Caenorhabditis elegans Y17G7B.18 – Probable RNA methyltransferase Y17G7B.18 [Q9U2R0]

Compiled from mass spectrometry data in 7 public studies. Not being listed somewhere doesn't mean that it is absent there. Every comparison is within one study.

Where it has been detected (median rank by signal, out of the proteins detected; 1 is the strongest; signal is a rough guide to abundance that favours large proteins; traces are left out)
- whole body | no. 2400 of 4900 (2 studies, 1900 to 2900)
- whole animal | no. 2500 of 5000 (3 studies, 2300 to 3500)
- L4 larva | no. 3300 of 6000 (1 study)

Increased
- insoluble protein aggregates from Caenorhabditis elegans | day 6 vs day 0, wild type | 2.1x (n=3)

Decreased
- whole adult C. elegans worms | day 5 vs day 1 of adulthood, wild type | 2.8x (n=4)
- whole adult C. elegans worms | daf-2(e1370) vs wild type, both at day 15 of adulthood | 1.9x (n=4)
- whole adult Caenorhabditis elegans worms fed E. coli HT115 | tif-1A RNAi vs control RNAi at adult day 12 | 2.4x (n=5)